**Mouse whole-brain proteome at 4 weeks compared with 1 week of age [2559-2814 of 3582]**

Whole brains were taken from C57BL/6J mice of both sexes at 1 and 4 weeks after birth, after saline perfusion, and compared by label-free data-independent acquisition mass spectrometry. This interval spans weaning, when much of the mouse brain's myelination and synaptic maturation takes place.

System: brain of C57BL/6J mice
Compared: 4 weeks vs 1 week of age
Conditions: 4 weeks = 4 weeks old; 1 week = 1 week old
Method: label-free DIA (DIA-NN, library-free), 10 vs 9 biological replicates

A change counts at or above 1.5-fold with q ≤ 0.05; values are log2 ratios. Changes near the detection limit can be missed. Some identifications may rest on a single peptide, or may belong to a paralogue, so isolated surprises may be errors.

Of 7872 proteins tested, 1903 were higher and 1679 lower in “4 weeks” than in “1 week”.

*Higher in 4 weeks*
gene,protein_name,log2_fold_change,replicates_agreeing,q
Lnpep,Leucyl-cystinyl aminopeptidase,+0.9,10/10,1e-11
Slc25a32,Solute carrier family 25 member 32,+0.9,10/10,1e-08
Me2,"NAD-dependent malic enzyme, mitochondrial",+0.9,10/10,5e-10
Chn2,Beta-chimaerin,+0.9,10/10,8e-06
Shisa6,Protein shisa-6,+0.9,10/10,0.0002
Impact,Protein IMPACT,+0.9,10/10,3e-07
Fdx1,"Adrenodoxin, mitochondrial",+0.9,10/10,1e-09
Gabrg2,Gamma-aminobutyric acid receptor subunit gamma-2,+0.9,10/10,2e-10
Lurap1,Leucine rich adaptor protein 1,+0.9,9/10,0.0002
Nt5e,5'-nucleotidase,+0.9,10/10,4e-06
Pgp,Glycerol-3-phosphate phosphatase,+0.9,10/10,6e-14
Sv2c,Synaptic vesicle glycoprotein 2C,+0.9,10/10,3e-07
H1-0,Histone H1.0,+0.9,10/10,3e-07
Uvrag,UV radiation resistance-associated protein,+0.9,10/10,2e-05
Lrrtm4,Leucine-rich repeat transmembrane neuronal protein 4,+0.9,10/10,5e-05
Otud7b,OTU domain-containing protein 7B,+0.9,10/10,5e-07
Mul1,Mitochondrial ubiquitin ligase activator of NFKB 1,+0.9,10/10,1e-07
Mdc1,Mediator of DNA damage checkpoint protein 1,+0.9,5/5,0.004
Gnao1,Guanine nucleotide-binding protein G(o) subunit alpha,+0.9,10/10,6e-15
Ccdc177,Coiled-coil domain-containing protein 177,+0.9,10/10,3e-09
Unc5a,Netrin receptor UNC5A,+0.9,10/10,3e-05
Kif21a,Kinesin-like protein KIF21A,+0.9,10/10,2e-13
Ly6e,Lymphocyte antigen 6E,+0.9,10/10,9e-07
Osbp2,Oxysterol-binding protein 2,+0.9,10/10,0.006
Cryz,Quinone oxidoreductase,+0.9,10/10,9e-11
Pcsk1,Neuroendocrine convertase 1,+0.9,10/10,0.0003
Dmxl1,DmX-like protein 1,+0.9,10/10,7e-07
Cpox,"Oxygen-dependent coproporphyrinogen-III oxidase, mitochondrial",+0.9,10/10,6e-12
Naprt,Nicotinate phosphoribosyltransferase,+0.9,10/10,0.0005
Cryl1,Lambda-crystallin homolog,+0.9,10/10,3e-11
Rasa3,Ras GTPase-activating protein 3,+0.9,10/10,3e-11
Fnbp1,Formin-binding protein 1,+0.9,10/10,2e-09
Impa1,Inositol monophosphatase 1,+0.9,10/10,9e-15
Vps13a,Intermembrane lipid transfer protein VPS13A,+0.9,10/10,6e-11
Cuta,Protein CutA,+0.9,10/10,1e-11
Aifm1,"Apoptosis-inducing factor 1, mitochondrial",+0.9,10/10,5e-15
Tubb6,Tubulin beta-6 chain,+0.9,9/10,0.006
Oxsm,"3-oxoacyl-[acyl-carrier-protein] synthase, mitochondrial",+0.9,10/10,1e-08
Golga7,Golgin subfamily A member 7,+0.9,10/10,2e-07
Slc25a40,Mitochondrial glutathione transporter SLC25A40,+0.9,10/10,1e-07
Crip1,Cysteine-rich protein 1,+0.9,8/8,0.0001
Traf3,TNF receptor-associated factor 3,+0.9,10/10,3e-09
Scn2a,Sodium channel protein type 2 subunit alpha,+0.9,10/10,2e-08
Slc6a9,Sodium- and chloride-dependent glycine transporter 1,+0.9,10/10,3e-06
Diaph2,Protein diaphanous homolog 2,+0.9,10/10,1e-06
Glyctk,Glycerate kinase,+0.9,10/10,2e-05
Nudt18,8-oxo-dGDP phosphatase NUDT18,+0.9,10/10,7e-06
Ppp1r11,E3 ubiquitin-protein ligase PPP1R11,+0.9,10/10,4e-06
Polr3d,DNA-directed RNA polymerase III subunit RPC4,+0.9,9/9,0.0006
Afg1l,AFG1-like ATPase,+0.9,10/10,5e-06
Adgrb2,Adhesion G protein-coupled receptor B2,+0.9,10/10,4e-06
Scai,Protein SCAI,+0.9,10/10,4e-13
Tceal5,Transcription elongation factor A protein-like 5,+0.9,10/10,7e-15
Clic4,Chloride intracellular channel protein 4,+0.9,10/10,2e-09
Plcb1,"1-phosphatidylinositol 4,5-bisphosphate phosphodiesterase beta-1",+0.9,10/10,2e-08
Cda,Cytidine deaminase,+0.9,5/6,0.006
Srcin1,SRC kinase signaling inhibitor 1,+0.9,10/10,1e-11
Dennd11,DENN domain-containing protein 11,+0.9,10/10,9e-06
Pals2,Protein PALS2,+0.9,10/10,3e-14
Rab27b,Ras-related protein Rab-27B,+0.9,10/10,9e-08
Glo1,Lactoylglutathione lyase,+0.9,10/10,3e-14
Prkca,Protein kinase C alpha type,+0.9,10/10,4e-07
Ptgr3,Prostaglandin reductase-3,+0.9,10/10,1e-09
Slc13a1,Solute carrier family 13 member 1,+0.9,10/10,9e-09
Ccdc136,Coiled-coil domain-containing protein 136,+0.9,10/10,4e-10
Aplf,Aprataxin and PNK-like factor,+0.9,4/5,0.009
Add2,Beta-adducin,+0.9,10/10,3e-10
Fam131b,Protein FAM131B,+0.9,10/10,7e-10
Slc25a10,Mitochondrial dicarboxylate carrier,+0.9,10/10,1e-09
Pars2,"Probable proline--tRNA ligase, mitochondrial",+0.9,10/10,2e-08
Tmem178a,Transmembrane protein 178A,+0.9,10/10,1e-05
Twf2,Twinfilin-2,+0.9,10/10,1e-11
Lonp1,"Lon protease homolog, mitochondrial",+0.9,10/10,5e-17
Ift172,Intraflagellar transport protein 172 homolog,+0.9,9/10,0.04
Dpp6,A-type potassium channel modulatory protein DPP6,+0.9,10/10,1e-10
Llgl2,LLGL scribble cell polarity complex component 2,+0.9,9/10,0.04
Mcam,Cell surface glycoprotein MUC18,+0.9,10/10,4e-06
Reps2,RalBP1-associated Eps domain-containing protein 2,+0.9,10/10,1e-08
Dmac2l,"ATP synthase subunit s, mitochondrial",+0.9,10/10,2e-08
Uqcc2,Ubiquinol-cytochrome c reductase complex assembly factor 2,+0.9,10/10,8e-08
Hopx,Homeodomain-only protein,+0.9,10/10,6e-05
Ttyh3,Protein tweety homolog 3,+0.9,10/10,1e-08
Smcr8,Guanine nucleotide exchange protein SMCR8,+0.9,10/10,5e-06
Igsf9b,Protein turtle homolog B,+0.9,10/10,1e-08
Gabbr2,Gamma-aminobutyric acid type B receptor subunit 2,+0.9,10/10,1e-10
Rapgef2,Rap guanine nucleotide exchange factor 2,+0.9,10/10,5e-10
Suclg2,"Succinate--CoA ligase [GDP-forming] subunit beta, mitochondrial",+0.9,10/10,1e-12
Ndufaf3,NADH dehydrogenase [ubiquinone] 1 alpha subcomplex assembly factor 3,+0.9,10/10,5e-13
Gdpgp1,GDP-D-glucose phosphorylase 1,+0.9,10/10,4e-08
Phaf1,Phagosome assembly factor 1,+0.9,10/10,6e-07
Wdsub1,"WD repeat, SAM and U-box domain-containing protein 1",+0.9,10/10,4e-05
Lactb,"Serine beta-lactamase-like protein LACTB, mitochondrial",+0.9,10/10,7e-11
Trim9,E3 ubiquitin-protein ligase TRIM9,+0.9,10/10,2e-09
Hebp1,Heme-binding protein 1,+0.9,10/10,1e-07
Cox17,Cytochrome c oxidase copper chaperone,+0.9,10/10,1e-08
Clu,Clusterin,+0.9,10/10,5e-10
Pcsk1n,ProSAAS,+0.9,10/10,2e-05
Hsd17b8,(3R)-3-hydroxyacyl-CoA dehydrogenase,+0.9,10/10,2e-10
Cck,Cholecystokinin,+0.9,10/10,0.005
H6pd,GDH/6PGL endoplasmic bifunctional protein,+0.9,7/10,0.03
Wipi1,WD repeat domain phosphoinositide-interacting protein 1,+0.9,8/8,0.002
Ubl3,Ubiquitin-like protein 3,+0.9,10/10,7e-08
Tecpr1,Tectonin beta-propeller repeat-containing protein 1,+0.9,10/10,9e-13
Plpp6,Polyisoprenoid diphosphate/phosphate phosphohydrolase PLPP6,+0.9,10/10,1e-07
Slc3a2,Amino acid transporter heavy chain SLC3A2,+0.9,10/10,3e-15
Amacr,Alpha-methylacyl-CoA racemase,+0.9,10/10,6e-09
Tspoap1,Peripheral-type benzodiazepine receptor-associated protein 1,+0.9,8/8,2e-07
Nipsnap1,Protein NipSnap homolog 1,+0.9,10/10,5e-13
Prxl2a,Peroxiredoxin-like 2A,+0.9,10/10,8e-10
Prph,Peripherin,+0.9,10/10,0.0007
Mecr,"Enoyl-[acyl-carrier-protein] reductase, mitochondrial",+0.9,10/10,2e-13
Tlcd4,TLC domain-containing protein 4,+0.9,9/9,7e-05
Hpca,Neuron-specific calcium-binding protein hippocalcin,+0.9,10/10,5e-05
Fam185a,Protein FAM185A,+0.9,10/10,3e-09
Ushbp1,Harmonin-binding protein USHBP1,+0.9,10/10,7e-08
Pigbos1,Pigb opposite strand 1,+0.9,9/10,0.01
Pdzd11,PDZ domain-containing protein 11,+0.9,10/10,4e-07
Plcd1,"1-phosphatidylinositol 4,5-bisphosphate phosphodiesterase delta-1",+0.9,10/10,5e-09
Pcdh1,Protocadherin 1,+0.9,10/10,5e-08
Ap2s1,AP-2 complex subunit sigma,+0.9,10/10,1e-07
Jam2,Junctional adhesion molecule B,+0.9,10/10,3e-08
Lyst,Lysosomal-trafficking regulator,+0.9,10/10,2e-07
Mt-Cyb,Cytochrome b,+0.9,10/10,6e-05
Atp8a1,Phospholipid-transporting ATPase IA,+0.9,10/10,9e-11
Wipi2,WD repeat domain phosphoinositide-interacting protein 2,+0.9,10/10,4e-11
Kyat1,Kynurenine--oxoglutarate transaminase 1,+0.9,10/10,6e-11
Stim2,Stromal interaction molecule 2,+0.9,10/10,2e-07
Madd,MAP kinase-activating death domain protein,+0.9,10/10,1e-12

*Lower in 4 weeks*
gene,name,log2_fold_change,replicates_agreeing,q
Ddx39b,Spliceosome RNA helicase Ddx39b,-0.7,10/10,2e-12
Cdk2ap1,Cyclin-dependent kinase 2-associated protein 1,-0.7,10/10,2e-05
Anks1a,Ankyrin repeat and SAM domain-containing protein 1A,-0.7,8/10,0.007
Poglut3,Protein O-glucosyltransferase 3,-0.7,10/10,7e-07
Tbp,TATA-box-binding protein,-0.7,7/7,0.0003
Rbms1,"RNA-binding motif, single-stranded-interacting protein 1",-0.7,9/9,0.0003
Rpl27,Large ribosomal subunit protein eL27,-0.7,10/10,7e-14
Ephb2,Ephrin type-B receptor 2,-0.7,10/10,1e-07
Cd2bp2,CD2 antigen cytoplasmic tail-binding protein 2,-0.7,10/10,5e-07
Psd,PH and SEC7 domain-containing protein 1,-0.7,10/10,1e-05
Frg1,Protein FRG1,-0.7,10/10,1e-06
Eif2s1,Eukaryotic translation initiation factor 2 subunit 1,-0.7,10/10,3e-12
Cpne2,Copine-2,-0.7,10/10,4e-07
Vps13b,Intermembrane lipid transfer protein VPS13B,-0.7,10/10,2e-12
Eif3l,Eukaryotic translation initiation factor 3 subunit L,-0.7,10/10,2e-08
Kif3b,Kinesin-like protein KIF3B,-0.7,10/10,1e-10
Dlgap4,Disks large-associated protein 4,-0.7,10/10,5e-10
Txndc9,Thioredoxin domain-containing protein 9,-0.7,10/10,2e-08
Nosip,Nitric oxide synthase-interacting protein,-0.7,10/10,1e-05
Sfpq,"Splicing factor, proline- and glutamine-rich",-0.7,10/10,8e-12
Metap2,Methionine aminopeptidase 2,-0.7,10/10,2e-12
Kif16b,Kinesin-like protein KIF16B,-0.7,5/5,4e-06
Cwc27,Spliceosome-associated protein CWC27 homolog,-0.7,10/10,2e-06
Nop58,Nucleolar protein 58,-0.7,10/10,4e-11
Trrap,Transformation/transcription domain-associated protein,-0.7,10/10,3e-06
Nfxl1,"Nuclear transcription factor, X-box-binding-like 1",-0.7,5/7,0.03
Clip4,CAP-Gly domain-containing linker protein 4,-0.7,10/10,0.0001
Gm5591,Predicted gene 5591,-0.7,10/10,4e-08
Osgep,tRNA N6-adenosine threonylcarbamoyltransferase,-0.7,10/10,1e-10
Sh3bp4,SH3 domain-binding protein 4,-0.7,4/4,0.03
Prpf19,Pre-mRNA-processing factor 19,-0.7,10/10,7e-11
Ccnl1,Cyclin-L1,-0.7,7/7,0.03
Sybu,Syntabulin,-0.7,10/10,7e-06
Tle3,Transducin-like enhancer protein 3,-0.7,10/10,3e-08
Wwc1,Protein KIBRA,-0.7,10/10,3e-06
Spon1,Spondin-1,-0.7,10/10,9e-09
Erh,Enhancer of rudimentary homolog,-0.7,10/10,4e-07
Rundc3b,RUN domain-containing protein 3B,-0.7,10/10,5e-10
Gpr180,Integral membrane protein GPR180,-0.7,8/8,4e-05
Kif5a,Kinesin heavy chain isoform 5A,-0.7,10/10,2e-07
Ube2i,SUMO-conjugating enzyme UBC9,-0.7,10/10,9e-10
Prpf8,Pre-mRNA-processing-splicing factor 8,-0.7,10/10,1e-10
Larp4b,La-related protein 4B,-0.7,10/10,4e-11
Triobp,TRIO and F-actin-binding protein,-0.7,6/6,0.002
Tram1,Translocating chain-associated membrane protein 1,-0.7,2/2,0.002
Mef2c,Myocyte-specific enhancer factor 2C,-0.7,9/9,0.001
Rpl5,Large ribosomal subunit protein uL18,-0.7,10/10,1e-11
Ubtf,Nucleolar transcription factor 1,-0.7,10/10,1e-08
Scaf4,SR-related and CTD-associated factor 4,-0.7,10/10,2e-05
Ranbp6,Ran-binding protein 6,-0.7,10/10,2e-06
Naa30,N-alpha-acetyltransferase 30,-0.7,10/10,2e-11
Ehbp1,EH domain-binding protein 1,-0.7,10/10,8e-11
Abcf1,ATP-binding cassette sub-family F member 1,-0.7,10/10,6e-12
Tagln2,Transgelin-2,-0.7,10/10,1e-09
Sin3b,Paired amphipathic helix protein Sin3b,-0.7,6/8,0.02
Spcs2,Signal peptidase complex subunit 2,-0.7,10/10,1e-08
Cbx3,Chromobox protein homolog 3,-0.7,10/10,4e-08
Rps15a,Small ribosomal subunit protein uS8,-0.7,10/10,2e-09
Eif3d,Eukaryotic translation initiation factor 3 subunit D,-0.7,10/10,1e-13
Kif13a,Kinesin-like protein KIF13A,-0.7,10/10,1e-07
Zcchc8,Zinc finger CCHC domain-containing protein 8,-0.7,10/10,5e-07
Carm1,Histone-arginine methyltransferase CARM1,-0.7,10/10,1e-09
Cpsf2,Cleavage and polyadenylation specificity factor subunit 2,-0.7,10/10,4e-07
Znf521,Zinc finger protein 521,-0.7,4/4,0.03
Pdp2,"[Pyruvate dehydrogenase [acetyl-transferring]]-phosphatase 2, mitochondrial",-0.7,8/8,0.0008
Sf3b5,Splicing factor 3B subunit 5,-0.7,10/10,7e-07
Rpl21,Large ribosomal subunit protein eL21,-0.7,10/10,2e-10
Copb1,Coatomer subunit beta,-0.7,10/10,6e-15
Copz1,Coatomer subunit zeta-1,-0.7,10/10,4e-12
Aldh1a2,Retinal dehydrogenase 2,-0.7,10/10,0.0001
Ddx23,RNA helicase,-0.7,10/10,1e-09
Cacybp,Calcyclin-binding protein,-0.7,10/10,3e-14
Qrich1,Transcriptional regulator QRICH1,-0.7,10/10,6e-07
Umps,Uridine 5'-monophosphate synthase,-0.7,10/10,2e-07
Hmbs,Porphobilinogen deaminase,-0.7,8/8,5e-05
Ankrd17,Ankyrin repeat domain-containing protein 17,-0.7,10/10,2e-10
Dnajc10,DnaJ homolog subfamily C member 10,-0.7,10/10,5e-11
Tubb2a,Tubulin beta-2A chain,-0.7,10/10,3e-09
Anapc13,Anaphase-promoting complex subunit 13,-0.7,3/3,0.0002
Srsf10,Serine/arginine-rich splicing factor 10,-0.7,10/10,6e-11
Prmt5,Protein arginine N-methyltransferase 5,-0.7,10/10,3e-13
Cbln4,Cerebellin-4,-0.7,10/10,0.02
Pla2r1,Secretory phospholipase A2 receptor,-0.7,8/10,0.002
Edf1,Endothelial differentiation-related factor 1,-0.7,10/10,4e-07
Nolc1,Nucleolar and coiled-body phosphoprotein 1,-0.7,10/10,9e-09
Polr2d,DNA-directed RNA polymerase II subunit RPB4,-0.7,8/10,0.01
Bbs7,BBSome complex member BBS7,-0.7,7/7,0.003
Rbm25,RNA-binding protein 25,-0.7,10/10,3e-11
Sulf1,Extracellular sulfatase Sulf-1,-0.7,10/10,7e-06
Eif6,Eukaryotic translation initiation factor 6,-0.7,10/10,7e-09
Xrn1,5'-3' exoribonuclease 1,-0.7,10/10,8e-08
Vma22,Vacuolar ATPase assembly protein VMA22,-0.7,10/10,3e-07
Dmap1,DNA methyltransferase 1-associated protein 1,-0.7,10/10,6e-07
Lyar,Cell growth-regulating nucleolar protein,-0.7,8/8,4e-06
Fstl5,Follistatin-related protein 5,-0.7,7/9,0.02
Cntn6,Contactin-6,-0.7,10/10,6e-08
Eif3h,Eukaryotic translation initiation factor 3 subunit H,-0.7,10/10,6e-13
Ift25,Intraflagellar transport protein 25 homolog,-0.7,8/9,0.0001
Acot2,"Acyl-coenzyme A thioesterase 2, mitochondrial",-0.7,10/10,3e-09
Apex1,DNA repair nuclease/redox regulator APEX1,-0.7,10/10,5e-09
Pds5a,Sister chromatid cohesion protein PDS5 homolog A,-0.7,10/10,4e-07
Tsr1,Pre-rRNA-processing protein TSR1 homolog,-0.7,9/9,0.0007
Gpam,"Glycerol-3-phosphate acyltransferase 1, mitochondrial",-0.7,9/10,0.0006
Gars1,Glycine--tRNA ligase,-0.7,10/10,3e-12
Glrx3,Glutaredoxin-3,-0.7,10/10,1e-09
U2af2,Splicing factor U2AF 65 kDa subunit,-0.7,10/10,3e-11
Ddost,Dolichyl-diphosphooligosaccharide--protein glycosyltransferase 48 kDa subunit,-0.7,10/10,2e-11
Nifk,MKI67 FHA domain-interacting nucleolar phosphoprotein,-0.7,10/10,0.0006
Eif2s3x,"Eukaryotic translation initiation factor 2 subunit 3, X-linked",-0.7,10/10,1e-09
Creld2,Protein disulfide isomerase Creld2,-0.7,10/10,7e-06
Q9CRC3,UPF0235 protein C15orf40 homolog,-0.7,10/10,3e-06
Eif3a,Eukaryotic translation initiation factor 3 subunit A,-0.7,10/10,3e-14
Ubfd1,Ubiquitin domain-containing protein UBFD1,-0.7,10/10,1e-08
Trim35,E3 ubiquitin-protein ligase TRIM35,-0.7,9/10,0.001
Zfp334,Zinc finger protein 334,-0.7,8/9,0.0009
Kif3a,Kinesin-like protein KIF3A,-0.7,10/10,2e-11
Ppp4r3a,Serine/threonine-protein phosphatase 4 regulatory subunit 3A,-0.7,10/10,9e-06
Pex13,Peroxisomal membrane protein PEX13,-0.7,5/5,0.0005
Dr1,Protein Dr1,-0.7,10/10,3e-11
Suds3,Sin3 histone deacetylase corepressor complex component SDS3,-0.7,9/10,0.009
Xrcc6,X-ray repair cross-complementing protein 6,-0.7,10/10,0.0003
Magoh/Magohb,Protein mago nashi homolog,-0.7,10/10,5e-07
Tbcd,Tubulin-specific chaperone D,-0.7,10/10,1e-10
Thumpd3,tRNA (guanine(6)-N(2))-methyltransferase THUMP3,-0.7,10/10,2e-08
Smarcb1,SWI/SNF-related matrix-associated actin-dependent regulator of chromatin subfamily B member 1,-0.7,10/10,3e-08
Dpp8,Dipeptidyl peptidase 8,-0.7,10/10,3e-08
Pofut1,GDP-fucose protein O-fucosyltransferase 1,-0.7,10/10,2e-05
Ruvbl1,RuvB-like 1,-0.7,10/10,3e-13